LOC367586 (LOC367586 protein) in Rattus norvegicus [Q5M7V3]

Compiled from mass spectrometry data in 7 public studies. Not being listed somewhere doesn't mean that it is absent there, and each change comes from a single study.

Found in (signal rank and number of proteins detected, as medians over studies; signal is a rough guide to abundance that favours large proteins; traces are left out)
cerebrospinal fluid	#10 of 480 (1 study)
blood plasma	#9 of 190 (1 study)
periodontal ligament	#17 of 600 (1 study)
biotube graft	#270 of 1600 (1 study)
visual cortex	#380 of 1900 (1 study)
frontal cortex	#990 of 6700 (1 study)
heart left ventricle	#1500 of 3300 (1 study)

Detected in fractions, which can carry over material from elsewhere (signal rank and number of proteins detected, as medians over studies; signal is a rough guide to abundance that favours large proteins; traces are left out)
frontal cortex, synaptosomes	#1500 of 6700 (1 study)